**Energy-coupling factor transporter ATP-binding protein EcfA1 (ecfA1) in Staphylococcus aureus**

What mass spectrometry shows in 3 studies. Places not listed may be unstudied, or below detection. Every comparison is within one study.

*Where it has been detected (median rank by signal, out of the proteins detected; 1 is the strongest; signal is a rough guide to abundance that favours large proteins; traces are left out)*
* cultured cells	rank 1200 of 1900 (3 studies, 820 to 1300)

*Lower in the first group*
* 6 µM L15 (5 h) vs DMSO — Staphylococcus aureus USA300 Lac (JE2) cells — 1.9-fold (n=4)
* 16 h vs 3 h of growth — cells of Staphylococcus aureus USA300 LAC grown in TSB — 1.5-fold (n=4)